VAMP1, Vesicle-associated membrane protein 1 in Homo sapiens

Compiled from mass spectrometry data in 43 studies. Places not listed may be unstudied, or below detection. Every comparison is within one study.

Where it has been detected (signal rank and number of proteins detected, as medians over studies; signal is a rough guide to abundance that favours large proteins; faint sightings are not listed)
brain parenchyma	#190 of 570 (1 study)
parietal cortex	#640 of 3700 (1 study)
occipital cortex	#670 of 3800 (1 study)
temporal cortex	#910 of 4800 (2 studies, 800 to 1000)
prefrontal cortex	#1000 of 4900 (2 studies, 760 to 1200)
brainstem	#1000 of 4000 (1 study)
substantia nigra	#1100 of 4800 (3 studies, 430 to 1300)
spinal cord	#500 of 820 (1 study)
brain	#1300 of 4700 (3 studies, 1100 to 2900)
temporal lobe	#1200 of 3800 (1 study)
entorhinal cortex	#1400 of 4800 (1 study)
medulla oblongata	#1300 of 2900 (1 study)
chorionic villi	#950 of 1500 (1 study)
sensorimotor cortex	#1400 of 3200 (1 study)
premotor cortex	#1500 of 3700 (1 study)
motor cortex	#1500 of 3000 (1 study)
white matter	#1700 of 3600 (3 studies, 530 to 2400)
cerebellum	#1700 of 3700 (4 studies, 1100 to 2200)
frontal cortex	#1800 of 4100 (3 studies, 1200 to 2200)
ovary	#1400 of 2300 (1 study)
CA1 region of hippocampus	#2200 of 5300 (1 study)
perirhinal cortex	#2100 of 4900 (1 study)
middle temporal gyrus	#1800 of 3200 (1 study)
cerebral cortex	#2300 of 4700 (4 studies, 960 to 2900)
hippocampus	#2300 of 4200 (3 studies, 1300 to 2400)
high-grade glioma	#2600 of 4600 (1 study)
induced neurons	#3600 of 8000 (2 studies, 1000 to 6300)
iPSC-derived neurons	#3600 of 6600 (1 study)
iPSC-derived cortical neurons	#3200 of 4600 (1 study)
fibroblasts (Homo sapiens with Human betaherpesvirus 5)	#4400 of 6900 (1 study)

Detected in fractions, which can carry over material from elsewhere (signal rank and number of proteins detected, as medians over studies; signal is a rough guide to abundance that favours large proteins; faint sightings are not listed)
hippocampus, extracellular vesicles	#130 of 870 (1 study)
middle frontal gyrus, membranes	#200 of 1700 (1 study)
caudate nucleus, extracellular vesicles	#150 of 840 (1 study)
iPSC-derived motor neurons, synaptosomes	#360 of 3300 (1 study)
K562 cells, lysosomes	#450 of 3700 (1 study)
prefrontal cortex, extracellular vesicles	#220 of 820 (1 study)
brain white matter, myelin	#630 of 4600 (1 study)
substantia nigra, neuromelanin granules	#510 of 1800 (1 study)

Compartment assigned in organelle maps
mitochondrion	iNeurons

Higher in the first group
human iPSC-derived cells carrying doxycycline-inducible NGN2, cultured feeder-free | day 7 of neuronal induction vs undifferentiated iPSCs | 14x (n=3)
human iPSC-derived cells carrying doxycycline-inducible NGN2, cultured feeder-free | day 14 of neuronal induction vs undifferentiated iPSCs | 14x (n=3)
lysosomes isolated by Lyso-IP from human K562 CRISPRi cells (total lysosomal extract) | ATP6V1E1 knockdown vs non-targeting control | 1.4x (n=3)

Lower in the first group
cultured human cells (FamB set) | Torin vs DMSO | 1.5x (n=4)
cultured human cells (FamB set) | Torin plus ATR inhibitor vs Torin alone | 1.8x (n=4)
laser-microdissected grey matter of temporal cortex from human post-mortem brain | semantic dementia vs non-demented controls | 1.6x (n=22)

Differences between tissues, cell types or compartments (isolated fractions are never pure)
formalin-fixed paraffin-embedded mid-gestation human fetal brain tissue (14-16 gestational weeks) | spinal cord vs cerebral cortex | quantified only in spinal cord (n=6)